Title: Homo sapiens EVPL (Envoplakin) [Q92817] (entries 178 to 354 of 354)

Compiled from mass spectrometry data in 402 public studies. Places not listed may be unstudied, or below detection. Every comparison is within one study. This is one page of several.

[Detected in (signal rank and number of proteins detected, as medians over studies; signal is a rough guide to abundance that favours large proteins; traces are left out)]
melanoma tumor: #1800 of 2700 (1 study)
pericytes (Homo sapiens with Human immunodeficiency virus 1 with Severe acute respiratory syndrome coronavirus 2): #2900 of 6500 (1 study)
MDA-MB-231-LM2 cells: #2700 of 5600 (1 study)
NCI-H1975 cells: #2000 of 3000 (1 study)
JSQ-3 cells: #2100 of 3300 (1 study)
SCC13 cells: #2400 of 4400 (1 study)
UPMM2 cells: #2000 of 3000 (1 study)
pericytes: #3000 of 6500 (1 study)
breast: #2400 of 4200 (2 studies, 1400 to 3500)
urothelial tumoroids: #2300 of 3800 (1 study)
sperm: #2700 of 5000 (3 studies, 1000 to 3800)
limbal epithelial stem cells: #2400 of 4100 (1 study)
HT-29 cells: #3300 of 7500 (5 studies, 260 to 3900)
Ishikawa cells: #3200 of 6800 (1 study)
LS174T cells: #2700 of 4700 (2 studies, 2300 to 3000)
prostate cancer cells: #3500 of 8400 (2 studies, 1500 to 5500)
DU145 cells: #3100 of 6200 (2 studies, 2200 to 4000)
CaOV3 cells: #2800 of 5000 (1 study)
HT-1080 cells: #3500 of 8200 (1 study)
SW48 cells: #2300 of 3400 (1 study)
A431/CCKBR cells: #2400 of 3500 (1 study)
A549-hACE2 cells (Homo sapiens with Severe acute respiratory syndrome coronavirus 2): #3300 of 6700 (1 study)
A549-ACE2 cells: #3200 of 6300 (1 study)
VL-17A cells: #3100 of 6100 (1 study)
low-grade serous ovarian cancer cells: #2300 of 3400 (1 study)
SUM159PT cells: #3000 of 5600 (1 study)
A549-hACE2 cells: #3300 of 6700 (1 study)
RD cells: #2900 of 5100 (1 study)
SW1463 cells: #3800 of 8600 (1 study)
HUVEC-CS cells: #3200 of 5900 (1 study)
KM12C cells: #3400 of 6800 (1 study)
RH36 cells: #2700 of 4300 (1 study)
PNT1A cells: #3000 of 5300 (1 study)
A549-ACE2 cells (Homo sapiens with Severe acute respiratory syndrome coronavirus 2): #3300 of 6300 (1 study)
LNCaP AI cells: #3500 of 6700 (1 study)
A549 cells: #3700 of 7300 (13 studies, middle half 2900 to 3900)
HepG2 cells: #3200 of 5600 (7 studies, 2200 to 5700)
A549 cells (Homo sapiens with Influenza B virus): #3200 of 5300 (1 study)
RKO cells: #3700 of 7100 (2 studies, 3200 to 4300)
MDA-MB-468 cells: #4100 of 8200 (2 studies, 2800 to 5300)
Huh7 cells: #3800 of 7200 (3 studies, 3400 to 5700)
LM3 cells: #3300 of 5300 (1 study)
organotypic epidermis: #3700 of 6700 (1 study)
A375 cells: #4300 of 9000 (1 study)
KM12SM cells: #3700 of 6700 (1 study)
skeletal muscle: #3300 of 5100 (1 study)
A-498 cells: #4000 of 7400 (1 study)
GP2d cells: #3700 of 6200 (1 study)
medulloblastoma: #4000 of 7200 (1 study)
colon: #3600 of 5600 (2 studies, 2400 to 4800)
iPSC-derived astrocytes (Homo sapiens with JC polyomavirus): #4200 of 7600 (1 study)
skin tumor: #3900 of 6500 (1 study)
HEK293T cells: #4300 of 7000 (3 studies, 4200 to 4700)
HEK293 cells: #4900 of 9000 (4 studies, 3500 to 5300)
interventricular septum: #3800 of 5400 (1 study)
proximal tubular epithelial cells: #4100 of 6400 (1 study)
jejunal enteroids: #4300 of 6700 (1 study)
KM12 cells: #4300 of 6700 (1 study)
exocrine pancreas: #4500 of 6700 (1 study)
LNCaP cells: #4700 of 7600 (2 studies, 3800 to 5700)
OV81.2 cells: #4900 of 7200 (1 study)
OV231 cells: #4900 of 7200 (1 study)
VCaP cells: #4900 of 7100 (1 study)
T-REx-293 cells: #5500 of 8900 (1 study)
1321N1 cells: #6100 of 11000 (1 study)
MIA PaCa-2 cells: #5800 of 8600 (1 study)
SK-MEL-28 cells: #6900 of 11000 (1 study)

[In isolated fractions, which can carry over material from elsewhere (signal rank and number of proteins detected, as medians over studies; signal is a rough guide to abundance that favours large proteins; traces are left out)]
skin, soluble ECM extract: #35 of 700 (1 study)
salivary pellicle, pellicle: #35 of 430 (1 study)
keratinocytes, integrin adhesion complexes: #65 of 1500 (1 study)
NCI-H358 tumoroids, extracellular matrix extract: #120 of 2500 (1 study)
plasma cells, cell surface: #170 of 3500 (1 study)
bronchial epithelial cells, mucus: #220 of 4000 (1 study)
NCI-H358 cells in decellularized lung scaffold, extracellular matrix extract (Homo sapiens with Rattus norvegicus): #190 of 3000 (1 study)
nasal epithelial cells, mucus: #260 of 4000 (1 study)
amniotic fluid, extracellular vesicles: #380 of 3400 (3 studies, 320 to 1400)
urine, extracellular vesicles: #240 of 1200 (2 studies, 170 to 300)
MCF10A cells, extracellular vesicles: #340 of 2100 (1 study)
pancreatic cancer cell lines, cell surface: #510 of 3600 (1 study)
pancreatic cancer cell lines, nucleus: #460 of 2800 (1 study)
HCT116 cells, nucleus: #600 of 3700 (2 studies, 540 to 650)
HEK293 cells, nucleoplasm: #870 of 3400 (1 study)
LS1034 cells, culture medium: #1600 of 5700 (1 study)
A549 cells, early endosomes (Homo sapiens with Influenza A virus): #1800 of 7400 (1 study)
A549 cells, late endosomes (Homo sapiens with Influenza A virus): #2000 of 7200 (1 study)

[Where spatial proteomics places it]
nucleus (UniProt gives cell junction and desmosome): NCI-H1975 cells, NCI-H727 cells, CFBE41o- cells

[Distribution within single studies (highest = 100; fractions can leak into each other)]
pancreas cancer cell lines 100, upper aerodigestive tract cancer cell lines 82, esophagus cancer cell lines 78, endometrium cancer cell lines 74, down to central nervous system cancer cell lines 14
HCC70 cells 100, SK-BR-3 cells 85, MCF7 cells 75, HCC1954 cells 65, down to BT-549 cells 28
T47D cells 100, HCC1143 cells 84, HCC38 cells 82, BT-20 cells 82, down to CAL-51 cells 32
HT-29 cells 100, induced pluripotent stem cells 17, RKO cells 13
SU.86.86 cells 100, TT cells 25, KYSE-270 cells 10, COR-L24 cells 1
lung alveoli 100, fibroblastic foci 16, mature scar 4
HCT116 cells 100, HEK293T cells 5, RPE1 cells 4, U2OS cells 3
MCF7 cells 100, A431 cells 47, NCI-H1975 cells 12, NCI-H2030 cells 12
HPAC cells 100, Panc 10.05 cells 79, SW1990 cells 58, PANC-1 cells 29, down to MIA PaCa-2 cells 1
MCF7 cells 100, LNCaP cells 6, HepG2 cells 2, A549 cells 2, down to GAMG cells 1

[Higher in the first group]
gefitinib (48 h) vs untreated, both with control siRNA, in human A431 epidermoid carcinoma cells: 1.4× (n=3)
bleomycin (60 ug/mL, 72 h) vs DMSO control, in human A549 lung adenocarcinoma cells: 2× (n=5)
dexamethasone (1 µM, 48 h) vs untreated, in human A549 lung adenocarcinoma cells: 2.2× (n=4)
about 26 weeks vs about 20 weeks of gestation, in albumin-depleted amniotic fluid from pregnant women: 1.4× (n=7)
about 31-33 weeks vs about 20 weeks of gestation, in albumin-depleted amniotic fluid from pregnant women: 1.6× (n=7)
DZNep vs vehicle, mock-infected, in primary normal human bronchial epithelial cells (NHBE) grown in culture: 1.5× (n=6)
doxycycline-induced EWSR1-FLI1 knockdown vs untreated, in human EW-7 Ewing sarcoma cells with doxycycline-inducible EWSR1-FLI1 shRNA: 2.6× (n=3)
neoplastic parenchyma vs histologically healthy acinar parenchyma, in microdissected parenchymal regions of pancreas from pancreatic ductal adenocarcinoma patients: 3.6× (n=9)
20 µM berberine vs DMSO control, in human HCT116 colon cancer cells: 3.3× (n=3, technical repeats)
40 µM berberine vs DMSO control, in human HCT116 colon cancer cells: 3.9× (n=3, technical repeats)
iPSC 201B7 vs parental dermal fibroblasts, in human induced pluripotent stem cells 201B7 vs human dermal fibroblasts HDF1388 in culture: quantified only in iPSC (n=3)
day 17 of differentiation vs day 0, in human induced pluripotent stem cells differentiated into keratinocytes in culture: 14× (n=5)
FGF2 (24 h) vs control, in human MCF-7 breast cancer cells: 1.8× (n=3)
RMC-7977 (168 h) vs DMSO, in human PANC-1 pancreatic cancer cells: 1.8× (n=3)
5 uM brequinar (24 h) vs DMSO, in human PaTu-8902 pancreatic cancer cells: 1.3× (n=3)
500 nM brequinar (7 days) vs DMSO, in human PaTu-8902 pancreatic cancer cells: 2× (n=3)
5 uM brequinar (7 days) vs DMSO, in human PaTu-8902 pancreatic cancer cells: 2.5× (n=3)
5 uM brequinar (24 h) vs DMSO, in human PaTu-8988T pancreatic cancer cells: 1.4× (n=3)
CTCF degradation by IAA (24 h) vs untreated, in human SEM B-cell acute lymphoblastic leukemia cells carrying an auxin-inducible degron on CTCF: 1.5× (n=3)
CTCF degradation by IAA (48 h) vs untreated, in human SEM B-cell acute lymphoblastic leukemia cells carrying an auxin-inducible degron on CTCF: 1.6× (n=3)
acidic pH 6.4 vs pH 7.4, both in hypoxia, in human SW1222 colorectal cancer cells: 1.9× (n=3)
1 nM R1881 for 28 h vs DMSO, in human VCaP prostate cancer cells after 2 days in hormone-deprived medium: 1.9× (n=3)

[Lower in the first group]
A. baumannii outer membrane vesicles (100 μg/ml, 3 h) vs PBS, in human A549 lung epithelial cells: 1.3× (n=5)
BT-549 triple-negative breast cancer cells vs non-tumorigenic MCF-10A cells, in human BT-549 breast cancer cells vs human MCF-10A breast epithelial cells: 13× (n=9)
covalent PIN1 inhibitor CL41 vs DMSO, in cultured human cells: 1.6× (n=2)
Q-VD-OPh vs DMSO vehicle, in normal human epidermal keratinocytes cultured from neonatal foreskin: 10× (n=3)
active eosinophilic esophagitis vs controls without active disease, in esophageal biopsies from people: 1.8× (n=15)
eosinophilic esophagitis vs healthy control, in esophageal epithelial biopsies from adults: 1.7× (n=10)
UVA irradiation (24 h) vs unirradiated, in human HaCaT keratinocyte cell line: 3× (n=5)
HBO1 overexpression vs empty vector, in human HEK293T cells: quantified only in vector control (n=3)
25 µM mitragynine (24 h) vs DMSO vehicle, in human HT-29 colorectal adenocarcinoma cells: quantified only in vehicle control (n=5)
lesional psoriasis skin vs healthy control skin, in laser-microdissected inner epidermis (excluding stratum corneum) of human skin biopsies: 1.7× (n=8)
passage 0 vs day 17 of differentiation, in human induced pluripotent stem cells differentiated into keratinocytes in culture: 1.7× (n=5)
idiopathic pulmonary fibrosis vs control, in lung tissue biopsies from adult patients: 2.3× (n=11)
lung tumor vs normal tumor-adjacent tissue, in lung tissue of non-small cell lung cancer patients: 3.6× (n=25)
fibrotic uninvolved airways vs non-fibrotic control airways, in airway cells laser-microdissected from human lung tissue sections: 2.4× (n=6)
fibrotic honeycomb airways vs non-fibrotic control airways, in airway cells laser-microdissected from human lung tissue sections: 6.5× (n=6)
squamous cell carcinoma vs adenocarcinoma, in early-stage non-small cell lung cancer tumours: 1.4× (n=32)
large cell neuroendocrine carcinoma vs adenocarcinoma, in early-stage non-small cell lung cancer tumours: 2× (n=10)
TGF-β1 (10 days) vs untreated, in human MCF10A cells: 1.4× (n=2)
long-term estrogen-deprived (LTED) vs parental, both serum-starved and unstimulated, in human MCF7 breast cancer cells: 2.2× (n=3)
tamoxifen-resistant (TAMR) vs parental, both serum-starved and unstimulated, in human MCF7 breast cancer cells: 1.8× (n=3)
long-term estrogen deprivation vs parental regular medium, in human MCF7 breast cancer cells: 1.9× (n=3)
BMH-21 (18 h) vs untreated, in human MDA-MB-231 breast cancer cells: 1.7× (n=5)
MDA-MB-231 triple-negative breast cancer cells vs non-tumorigenic MCF-10A cells, in human MDA-MB-231 breast cancer cells vs human MCF-10A breast epithelial cells: 8.4× (n=9)
IFN-γ (48 h) vs no IFN-γ, both with negative control siRNA, in human NCI-H1944 lung adenocarcinoma cells: 1.3× (n=3)
TGF-beta (24 h) vs unstimulated, in human NCI-H1975 lung carcinoma cells: 2.2× (n=3)
KSFM vs MEM culture medium in RWPE-1 cells, in human RWPE-1 benign prostate epithelial cells: 1.6× (n=3)
0.22 um filtration vs non-processed, in stimulated whole saliva pooled from healthy adult volunteers: quantified only in Non-processed (n=3)
10-fold excess cysteine vs complete medium (24 h), in human SKBR3 cells: 1.8× (n=3)
TBXT-inhibiting DARPin D4 vs control DARPin E3_5, both with non-targeting sgRNA, in human UM-Chor1 chordoma cells expressing Cas9: 1.7× (n=3)
TBXT-inhibiting DARPin D4 vs control DARPin E3_5, both with IGFBP3 knockout, in human UM-Chor1 chordoma cells expressing Cas9: 1.5× (n=3)

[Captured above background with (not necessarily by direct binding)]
CD9-TurboID vs cytosolic TurboID, 30 min biotin, in streptavidin pull-downs of biotinylated proteins from CD9-knockout human A549 lung epithelial cells: 48× (n=3)
BirA*-GR pull-down vs BirA* alone, both with dexamethasone, in BioID streptavidin pull-downs of BirA*-GR from human Flp-In T-REx 293 cells vs streptavidin pull-downs of BirA* control from human Flp-In T-REx 293 cells: 3.7× (n=2)
BirA*-GR pull-down vs BirA* alone, both vehicle-treated, in BioID streptavidin pull-downs of BirA*-GR from human Flp-In T-REx 293 cells vs streptavidin pull-downs of BirA* control from human Flp-In T-REx 293 cells: 27× (n=2)
RPN11-tag pull-down vs untagged wild-type control, both crosslinked, in streptavidin pull-downs from human HCT116 cells: quantified only in RPN11 bait (n=2)
TRIM24 pull-down vs IgG, in RIME pull-downs from human MCF-7 cells: 3.8× (n=4)

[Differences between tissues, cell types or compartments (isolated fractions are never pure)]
nucleus vs cytoplasm in mock-infected cells, in Homo sapiens cultured cells: 2.3× lower (n=4)
fibroblastic focus vs adjacent alveoli, in Homo sapiens: 4.2× lower (n=6)
fibroblastic foci vs IPF alveoli, in laser-capture microdissected formalin-fixed lung tissue from humans: 33× lower (n=12)
HT-29 cells vs iPSCs, in Homo sapiens: 5.9× higher (n=3)
RKO cells vs iPSCs, in Homo sapiens: 1.3× lower (n=3)

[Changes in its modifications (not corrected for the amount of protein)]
S1263 phosphorylation (Q92817): MRTX1257 (72 h) vs DMSO, in human NCI-H358 lung cancer cells: 1.5× higher (n=4)
S14 phosphorylation (Q92817): vvDD-IL2 vaccinia virus infection vs mock, in human PANC-1 pancreatic carcinoma cells: 1.4× lower (n=4)
S1791 phosphorylation (Q92817): 10% serum (10 min) vs untreated, in human BT-474 cells: 1.7× lower (n=4)
S1799 phosphorylation (Q92817): cisplatin for 24 h vs untreated, V5 control cells, in human OVCAR5 ovarian cancer cells: 2.4× higher (n=4)
S18 phosphorylation (Q92817): vvDD-IL2 vaccinia virus infection vs mock, in human PANC-1 pancreatic carcinoma cells: 1.4× lower (n=4)
S1803 phosphorylation (Q92817): cisplatin for 24 h vs untreated, V5 control cells, in human OVCAR5 ovarian cancer cells: quantified only in V5 cisplatin 24h (n=4)
S1803 phosphorylation (Q92817): cisplatin for 24 h vs untreated, V5-CT45 cells, in human OVCAR5 ovarian cancer cells: quantified only in CT45 cisplatin 24h (n=4)
S1916 phosphorylation (Q92817): 10% serum (10 min) vs untreated, in human ML-1 cells: 4.2× lower (n=4)
S2025 phosphorylation (Q92817): 10% serum (10 min) vs untreated, in human DLD-1 cells: 2.4× lower (n=4)
S2025 phosphorylation (Q92817): MRTX1257 (72 h) vs DMSO, in human NCI-H358 lung cancer cells: 2.9× higher (n=4)
S2025 phosphorylation (Q92817): LB-100 (4 µM, 12 h) vs untreated, in human SW-480 colorectal adenocarcinoma cells: quantified only in untreated (n=4)
S2025 phosphorylation (Q92817): MRTX1257 (72 h) vs DMSO, in human SW837 colorectal cancer cells: 1.8× higher (n=4)
S904 phosphorylation (Q92817): MRTX1257 (24 h) vs DMSO, in human NCI-H358 lung cancer cells: 1.8× higher (n=4)
S904 phosphorylation (Q92817): MRTX1257 (72 h) vs DMSO, in human NCI-H358 lung cancer cells: 4.2× higher (n=4)
S904 phosphorylation (Q92817): MRTX1257 (24 h) vs DMSO, in human MIA PaCa-2 pancreatic cancer cells: 1.6× higher (n=4)
S904 phosphorylation (Q92817): MRTX1257 (72 h) vs DMSO, in human SW837 colorectal cancer cells: 1.9× higher (n=4)
S906 phosphorylation (Q92817): 10% serum (10 min) vs untreated, in human HaCaT cells: 130× lower (n=4)
S906 phosphorylation (Q92817): vvDD-IL2 vaccinia virus infection vs mock, in human PANC-1 pancreatic carcinoma cells: 1.3× lower (n=4)
T36 phosphorylation (Q92817): 10% serum (10 min) vs untreated, in human HaCaT cells: 2.5× higher (n=4)